# Arabidopsis thaliana At5g45020 AT5g45020/K21C13_21

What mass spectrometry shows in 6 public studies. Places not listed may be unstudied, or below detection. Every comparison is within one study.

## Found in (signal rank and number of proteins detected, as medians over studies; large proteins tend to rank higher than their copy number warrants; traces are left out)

- seed  #2400 of 7800 (1 study)
- seedling  #3500 of 6500 (2 studies, 2700 to 4300)
- whole plant  #4600 of 8300 (2 studies, 3300 to 5800)

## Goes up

- Arabidopsis thaliana Col-0 plants | nitrogen starvation vs control with nitrogen | 4.4x (n=4)
- Arabidopsis thaliana plants | carbon starvation vs control with carbon, in atg7 knockout | 2.7x (n=4)
- Arabidopsis thaliana plants | nitrogen starvation vs control with nitrogen, in atg7 knockout | 2.2x (n=4)
- Arabidopsis thaliana plants | carbon starvation vs control with carbon, in atg8 nine-gene mutant | 2.1x (n=4)

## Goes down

- seeds of Arabidopsis thaliana accession Col-0 | imbibed (48 h) vs freshly harvested seeds, polysomal fraction | 4.8x (n=3)